# Bnip5 – Protein BNIP5, Mus musculus

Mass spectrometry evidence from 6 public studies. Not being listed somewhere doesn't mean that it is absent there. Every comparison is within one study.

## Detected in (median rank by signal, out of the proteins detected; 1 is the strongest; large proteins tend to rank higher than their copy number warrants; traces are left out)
* colon epithelial cells  rank 2300 of 7300 (2 studies, 1800 to 2700)
* colon epithelium (Mus musculus with Citrobacter rodentium)  rank 2300 of 6300 (1 study)
* intestinal epithelial cells  rank 2800 of 7300 (1 study)

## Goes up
* C. rodentium-attached vs non-attached cells, wild-type infection at 6 dpi [EpCAM+ colonic epithelial cells sorted from distal colon of C57BL/6 mice]: 2.4x (n=3)
* C. rodentium-attached vs non-attached cells, CRM12 infection at 6 dpi [EpCAM+ colonic epithelial cells sorted from distal colon of C57BL/6 mice]: 1.7x (n=3)
* cerulein-induced acute pancreatitis vs sham [pancreas of mice]: quantified only in AP (n=6)

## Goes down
* wild-type C. rodentium-attached cells (6 dpi) vs uninfected [EpCAM+ colonic epithelial cells sorted from distal colon of C57BL/6 mice]: 1.5x (n=3)
* CRM12 C. rodentium-attached cells (6 dpi) vs uninfected [EpCAM+ colonic epithelial cells sorted from distal colon of C57BL/6 mice]: 1.5x (n=3)
* wild-type Citrobacter rodentium infection vs uninfected [intestinal epithelial cells isolated from the colon of mice]: 1.6x (n=2)